Protein content of pancreatic islets from young adult control mice (rows 1–350 of 1750)

Pancreatic islets were isolated from young adult littermate control mice in a study of beta-cell autophagy, and their proteins were measured by tandem mass tag mass spectrometry. Islets are small clusters of endocrine cells, mostly insulin-secreting beta cells, scattered through the exocrine pancreas. Isolated islets usually carry some attached acinar tissue.

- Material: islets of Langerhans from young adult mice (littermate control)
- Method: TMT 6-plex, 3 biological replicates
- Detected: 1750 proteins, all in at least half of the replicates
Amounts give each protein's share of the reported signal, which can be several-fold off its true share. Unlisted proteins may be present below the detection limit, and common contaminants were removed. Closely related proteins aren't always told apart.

gene,abundance (ppm)
Acly,6500
Hsp90b1,5900
Scg2,5400
Dync1h1,5100
P4hb,5000
Scg3,4900
Myh9,4800
Cltc,4500
Hyou1,4400
Atp5f1a,4400
Hnrnpu,4300
Hspa5,4300
Gapdh,4100
Eef2,4000
Eef1a1,4000
Rpl3,3900
Hspa8,3800
Copa,3800
Chga,3800
Hsp90ab1,3700
Hspd1,3500
Pcx,3500
Flnb,3500
Krt8,3500
Immt,3400
Pdia3,3400
Sytl4,3400
Eprs1,3300
Pkm,3300
Vcp,3300
H1-3,3300
Rrbp1,3300
Anxa6,3200
Hadh,3000
Lmna,3000
Ncl,3000
Snd1,3000
Rpl4,3000
Canx,2900
Hspa9,2900
Gars1,2800
Pdia4,2800
Hnrnpa2b1,2800
Lman1,2700
Hspa4,2700
Uggt1,2700
Cpe,2600
Stip1,2500
Hadha,2500
Krt18,2500
Actb,2500
Aco2,2500
Rps3a,2500
Pabpc1,2400
Ywhaq,2400
Iqgap1,2400
Chgb,2400
Tpm3-rs7,2300
Gpd2,2300
Rpl7,2300
Mthfd1,2300
Atp2a2,2300
Rpl10,2300
Pcsk1,2300
Aldoa,2300
Pgk1,2200
Uba1,2200
Atp2a3,2200
Atp1a1,2100
Rpn1,2100
H3c2,2100
H2bc26,2100
Hnrnpm,2100
Hnrnpk,2100
Calr,2100
Dnajc3,2100
Fh,2000
Rpl7a,2000
Rps27a,2000
Idh2,2000
Tkt,2000
Lmnb1,2000
Glud1,2000
Ndufs1,2000
Anxa5,2000
Maob,2000
Pdcd6ip,2000
Actn4,1900
Cct5,1900
Eno1,1900
Uso1,1900
Cand1,1900
Eif3a,1900
Rpl5,1900
Rps2,1900
Serpinb6,1900
Copb2,1900
Npm1,1900
Ddx5,1800
Mdh2,1800
Rps9,1800
Cpb1,1800
Atp6v1a,1800
Cfl1,1800
Taldo1,1800
Hsp90aa1,1800
Slc25a4,1800
Pdia6,1800
Got2,1700
Pdia2,1700
Acat1,1700
Rpl17,1700
Sec31a,1700
Rpl26,1700
Hmgb1,1700
Erp44,1700
Glg1,1700
Tuba1a,1700
Anxa4,1700
Sdhb,1700
Tagln2,1700
Rps19,1700
Rdx,1700
Atp6v1b2,1700
Dars1,1600
Map1b,1600
Rps6,1600
Rab1a,1600
Yars1,1600
Tpi1,1600
Mdh1,1600
Tubb2a,1600
Cct8,1600
Sucla2,1600
Eef1g,1600
Ganab,1600
Cct2,1600
C3,1600
Rpl24,1600
Gsn,1500
Sfpq,1500
Krt7,1500
Ywhae,1500
Atp5f1b,1500
Ppia,1500
Pcsk2,1500
Nsf,1500
Arcn1,1500
Rps16,1500
Cct4,1500
Rpl13,1500
Ogdh,1500
Rab3a,1500
Hadhb,1500
Rack1,1500
Sptan1,1400
Aldh9a1,1400
Ppib,1400
Sec24d,1400
Lta4h,1400
H4c1,1400
Rps4x,1400
Gpi,1400
H2ax,1400
Hmgn2,1400
Wdr1,1400
Fasn,1400
Mvp,1400
Fkbp4,1400
Eif4a1,1400
Cpt2,1400
Aars1,1400
Spcs2,1400
Sod1,1400
Pnliprp1,1400
Psma3,1400
Copb1,1400
Clu,1400
Calm1,1400
Rpl19,1400
Psmd2,1400
Rpl6,1400
Slc25a3,1400
Por,1300
Prkcsh,1300
Hnrnpc,1300
Ndufv1,1300
Phb2,1300
Dpysl2,1300
Rpl21,1300
Rps10,1300
Cct3,1300
Idh1,1300
Vim,1300
Slc25a5,1300
Eef1b,1300
Dld,1300
Chchd3,1300
Nucb2,1300
Spock2,1300
Cct7,1300
Atp5po,1300
Sdha,1300
Mia3,1300
Psap,1200
Ero1b,1200
Manf,1200
Hnrnpl,1200
Rpn2,1200
Tln1,1200
Arhgdia,1200
Anxa7,1200
Nono,1200
Srp72,1200
Rps3,1200
H1-0,1200
Pck2,1200
Lgals3bp,1200
Rpl14,1200
Prkar1a,1200
Adh5,1200
Pam,1200
Ahcy,1200
Pura,1200
Rps18,1200
Vars1,1200
Ywhaz,1200
Idh3a,1200
Cs,1200
Prdx6,1100
Etfb,1100
St13,1100
Rps11,1100
Naga,1100
Tcp1,1100
Kars1,1100
Arpc1a,1100
Cct6a,1100
Rbmx,1100
Gstm1,1100
Park7,1100
Prps1l3,1100
Rpl27,1100
Glul,1100
Pgm1,1100
Stxbp1,1100
Atp6v0a1,1100
Cel,1100
Rad23b,1100
Prdx1,1100
Fubp1,1100
Sacm1l,1100
Rpl35,1100
Tmed9,1100
Rab11b,1100
Iapp,1100
Eif3c,1100
Rpl10a,1000
Akr1b1,1000
Phb1,1000
Napa,1000
Sars,1000
Psma4,1000
Cox6c,1000
Gdi2,1000
Camk2b,1000
2210010C04Rik,1000
Dhx9,1000
Sec23b,1000
Atp6v1e1,1000
Rps21,1000
Ddb1,1000
Cotl1,1000
Qdpr,1000
Dlst,1000
Cela1,1000
Cycs,1000
Tufm,1000
Ddx39b,1000
Stt3a,990
Cad,990
Sorbs2,990
Slc3a2,990
Suclg2,990
Hnrnpd,990
Vil1,990
Anp32a,990
Rpl35a,980
Vapb,980
Ssb,980
Rps17,970
Myl12b,970
Atp5pb,970
Tmed10,960
Ivd,960
Ttr,960
Uqcrc2,960
Abcc8,960
Aldh1l2,960
Auh,960
Rab7a,960
Scgn,960
Cap1,960
Sqor,950
Slc25a12,950
Ptbp1,950
Rab2a,950
Cryl1,950
Gcg,950
Rps8,950
Rpl23a-ps3,930
Rpl8,930
Rpl9,930
Ran,930
Gdi1,930
Vapa,930
Dpp7,930
Bpnt1,930
Gm20390,920
Srp68,920
Vat1,920
Rpl18a,920
Psma1,920
Hspe1,910
Vat1l,910
Atp5c1,910
Gspt1,910
Uqcrc1,910
Cplx2,910
Wars1,910
Cyb5r3,900
Rab27a,900
Mlec,900
Actr2,900
Srp54,900
Psma7,890
Psma2,890
Matr3,890
Hnrnpa3,890
Rhoa,890
Pgm3,890
Hdac6,880
Erp29,880
Rpl28,880
Papss2,880
Cox4i1,880
Rpl13a,870
Dstn,870
Rap1b,870
Rpl30,870

Secretory-granule proteins are prominent, including secretogranins 2 and 3, chromogranin A and carboxypeptidase E, along with the ER chaperones that support heavy hormone synthesis, such as endoplasmin, BiP, HYOU1 and several protein disulfide isomerases. Pyruvate carboxylase also ranks highly, in keeping with the anaplerotic metabolism that beta cells use to couple glucose to insulin release.